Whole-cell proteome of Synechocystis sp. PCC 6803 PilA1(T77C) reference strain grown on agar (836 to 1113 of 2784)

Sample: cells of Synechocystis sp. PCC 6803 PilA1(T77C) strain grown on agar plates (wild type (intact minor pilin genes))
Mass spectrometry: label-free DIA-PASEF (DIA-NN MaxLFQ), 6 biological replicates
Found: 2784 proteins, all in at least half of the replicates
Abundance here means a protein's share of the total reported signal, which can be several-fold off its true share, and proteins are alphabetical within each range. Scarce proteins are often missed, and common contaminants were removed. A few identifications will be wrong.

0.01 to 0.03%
Acetyl-coenzyme A carboxylase carboxyl transferase subunit alpha (accA); Acetate kinase (ackA); Adenylate kinase 2 (adk2); Anhydro-N-acetylmuramic acid kinase (anmK); Adenine phosphoribosyltransferase (apt); Arginine--tRNA ligase (argS); 3-dehydroquinate dehydratase (aroQ); chr1_314381; Circadian input-output histidine kinase CikA (cikA); Chaperone protein ClpB 1 (clpB1); ATP-dependent Clp protease ATP-binding subunit ClpX (clpX); Phycocyanin alpha phycocyanobilin lyase CpcF (cpcF); RNA helicase CrhR (crhR); UTP--glucose-1-phosphate uridylyltransferase (cugP); Cysteine--tRNA ligase (cysS); D-alanine--D-alanine ligase (ddl); Peptide deformylase (def); Deoxyribose-phosphate aldolase (deoC); sn-1 stearoyl-lipid 9-desaturase (desC).
Malonyl CoA-acyl carrier protein transacylase (fabD); Fe(2+) transporter FeoB (feoB); S-(hydroxymethyl)glutathione dehydrogenase (frmA); Signal recognition particle receptor FtsY (ftsY); Glutamyl-tRNA(Gln) amidotransferase subunit C (gatC); Aminomethyltransferase (gcvT); Glucokinase (glk); Probable lactoylglutathione lyase (gloA); Glycerol kinase (glpK); Imidazoleglycerol-phosphate dehydratase (hisB); Histidinol-phosphate aminotransferase (hisC); ATP phosphoribosyltransferase (hisG); Elongation factor 4 (lepA); UDP-3-O-acylglucosamine N-acyltransferase (lpxD); Diaminopimelate decarboxylase (lysA); Methionine synthase (metH); Transcription-repair-coupling factor (mfd); Probable septum site-determining protein MinC (minC); Iron-sulfur cluster carrier protein (mrp).
UDP-N-acetylmuramoylalanine--D-glutamate ligase (murD); UDP-N-acetylglucosamine--N-acetylmuramyl-(pentapeptide) pyrophosphoryl-undecaprenol N-acetylglucosamine transferase (murG); N-acetylmuramic acid 6-phosphate etherase (murQ); NAD kinase 1 (nadK1); NAD(P)H-quinone oxidoreductase chain 6 (ndhG); High-affinity Na(+)/H(+) antiporter NhaS3 (nhaS3); Bifunctional NAD(P)H-hydrate repair enzyme Nnr (nnr); Transcriptional repressor NrdR (nrdR); Phytoene dehydrogenase (pds); Ferredoxin-1 (petF); ATP-dependent 6-phosphofructokinase 1 (pfkA1); Phosphoribosylamine--glycine ligase (purD); Riboflavin biosynthesis protein RibBA (ribBA); Uncharacterized protein sll0005 (sll0005); Sll0023 protein (sll0023); prolycopene isomerase (sll0033); Sll0034 protein (sll0034); Uncharacterized protein sll0036 (sll0036); sll0042.
histidine kinase (sll0043); Sll0048 protein (sll0048); sll0053; Sll0068 protein (sll0068); Sll0071 protein (sll0071); histidine kinase (sll0094); sll0109; Sll0148 protein (sll0148); Sll0149 protein (sll0149); Sll0169 protein (sll0169); Sll0176 protein (sll0176); Sll0188 protein (sll0188); sll0207; Long-chain acyl-[acyl-carrier-protein] reductase (sll0209); UPF0045 protein sll0230 (sll0230); Uncharacterized protein sll0335 (sll0335); sll0374; Uncharacterized protein sll0400 (sll0400); sll0404.
Sll0413 protein (sll0413); Sll0445 protein (sll0445); Sll0456 protein (sll0456); Sll0487 protein (sll0487); Sll0540 protein (sll0540); Sll0596 protein (sll0596); Deaminated glutathione amidase (sll0601); Sll0614 protein (sll0614); Sll0623 protein (sll0623); Sll0638 protein (sll0638); Leukotoxin LtA (sll0721); ABC transporter (sll0759); sll0760; sll0813; Sll0837 protein (sll0837); Sll0858 protein (sll0858); Uncharacterized protein sll0944 (sll0944); Probable thylakoid lumen protein sll0997 (sll0997); sll1023.
Sll1049 protein (sll1049); Sll1054 protein (sll1054); Sll1071 protein (sll1071); Sll1109 protein (sll1109); sll1127; sll1143; sll1167; Sll1173 protein (sll1173); Uncharacterized protein sll1178 (sll1178); sll1182; Sll1258 protein (sll1258); Sll1308 protein (sll1308); histidine kinase (sll1334); Sll1367 protein (sll1367); Catabolite gene activator protein (sll1371); Sll1381 protein (sll1381); sll1457; Sll1461 protein (sll1461); Sll1466 protein (sll1466).
Sll1495 protein (sll1495); Sll1528 protein (sll1528); sll1546; histidine kinase (sll1555); sll1557; Fibrillin (sll1568); sll1594; Regulatory components of sensory transduction system (sll1624); Sll1628 protein (sll1628); sll1636; Sll1664 protein (sll1664); sll1667; histidine kinase (sll1673); sll1709; Sll1775 protein (sll1775); L-threonylcarbamoyladenylate synthase (sll1866); Sll1884 protein (sll1884); Circadian input-output histidine kinase CikA (sll1888); Sll1924 protein (sll1924).
Sll1925 protein (sll1925); Sll1949 protein (sll1949); Sll1950 protein (sll1950); histidine kinase (sll5059); Sll6055 protein (sll6055); Putative protease slr0021 (slr0021); Probable ATP-dependent transporter slr0075 (slr0075); Iron-sulfur cluster assembly SufBD family protein slr0076 (slr0076); slr0079; Sensory transduction protein RegX3 (slr0081); Slr0086 protein (slr0086); slr0089; Slr0106 protein (slr0106); Slr0184 protein (slr0184); slr0201; Slr0238 protein (slr0238); slr0242; Slr0250 protein (slr0250); Slr0280 protein (slr0280).
Slr0287 protein (slr0287); Slr0315 protein (slr0315); Slr0362 protein (slr0362); Slr0398 protein (slr0398); Slr0443 protein (slr0443); slr0477; histidine kinase (slr0484); slr0502; Serine proteinase (slr0535); Slr0583 protein (slr0583); Ribonucleoside-diphosphate reductase subunit beta (slr0591); Slr0598 protein (slr0598); Slr0619 protein (slr0619); Slr0626 protein (slr0626); Slr0635 protein (slr0635); Slr0654 protein (slr0654); Slr0664 protein (slr0664); Slr0667 protein (slr0667); Slr0719 protein (slr0719).
Slr0730 protein (slr0730); Slr0740 protein (slr0740); L-amino acid dehydrogenase (slr0782); Slr0806 protein (slr0806); Slr0825 protein (slr0825); Metalloprotease slr0863 (slr0863); Slr0865 protein (slr0865); Slr0929 protein (slr0929); Slr0930 protein (slr0930); slr0938; Uncharacterized tRNA/rRNA methyltransferase slr0955 (slr0955); slr0985; Probable transcriptional regulatory protein slr0989 (slr0989); Slr0990 protein (slr0990); Slr1024 protein (slr1024); Slr1043 protein (slr1043); slr1046; slr1055; slr1064.
Slr1066 protein (slr1066); slr1067; Slr1073 protein (slr1073); Slr1076 protein (slr1076); Slr1110 protein (slr1110); Slr1127 protein (slr1127); Slr1160 protein (slr1160); Slr1173 protein (slr1173); Slr1207 protein (slr1207); Short-chain alcohol dehydrogenase family (slr1208); slr1216; slr1227; slr1233; Uncharacterized HIT-like protein slr1234 (slr1234); Slr1257 protein (slr1257); Slr1272 protein (slr1272); Uncharacterized protein slr1353 (slr1353); Slr1362 protein (slr1362); Slr1391 protein (slr1391).
Slr1398 protein (slr1398); Slr1406 protein (slr1406); slr1416; Slr1438 protein (slr1438); Slr1444 protein (slr1444); Slr1505 protein (slr1505); slr1519; Putative carboxypeptidase slr1534 (slr1534); Slr1537 protein (slr1537); Slr1541 protein (slr1541); Slr1557 protein (slr1557); Slr1579 protein (slr1579); Slr1597 protein (slr1597); Slr1603 protein (slr1603); Slr1613 protein (slr1613); Slr1616 protein (slr1616); Slr1618 protein (slr1618); Slr1628 protein (slr1628); Slr1686 protein (slr1686).
PatA subfamily (slr1693); Activator of photopigment and puc expression (slr1694); Uncharacterized protein slr1717 (slr1717); Slr1732 protein (slr1732); Photosystem II reaction center Psb28 protein (slr1739); Slr1752 protein (slr1752); Slr1753 protein (slr1753); Regulatory components of sensory transduction system (slr1760); Slr1800 protein (slr1800); Slr1814 protein (slr1814); Putative zinc metalloprotease slr1821 (slr1821); Slr1826 protein (slr1826); slr1849; Anti-sigma factor antagonist (slr1856); Slr1861 protein (slr1861); Slr1923 protein (slr1923); Slr1940 protein (slr1940); Slr1951 protein (slr1951); Slr1962 protein (slr1962).
Uncharacterized PIN and TRAM-domain containing protein slr1972 (slr1972); Renin-binding protein (slr1975); Slr2000 protein (slr2000); Sigma factor SibG regulation protein RsbU (slr2031); Slr2048 protein (slr2048); Slr2071 protein (slr2071); slr2072; Short-chain alcohol dehydrogenase family (slr2124); Cation or drug efflux system protein (slr2131); Slr5119 protein (slr5119); Type I restriction enzyme endonuclease subunit (slr6102); Slr7024 protein (slr7024); Slr7060 protein (slr7060); Slr7073 protein (slr7073); Protein Smf (smf); Biosynthetic arginine decarboxylase 2 (speA2); N(1)-aminopropylagmatine ureohydrolase (speB1); Serine/threonine-protein kinase B (spkB); Serine/threonine-protein kinase C (spkC).
ssl1328; Ssl3451 protein (ssl3451); Ssr1114 protein (ssr1114); Inositol-1-monophosphatase (suhB); Bifunctional protein ThiO/ThiG (thiO/thiG); Flavin-dependent thymidylate synthase (thyX); Anthranilate phosphoribosyltransferase (trpD); Anthranilate synthase component 1 (trpE); Thiol:disulfide interchange protein TxlA homolog (txlA); Urease subunit beta (ureB); Urease accessory protein UreF (ureF); Acetazolamide conferring resistance protein zam (zam).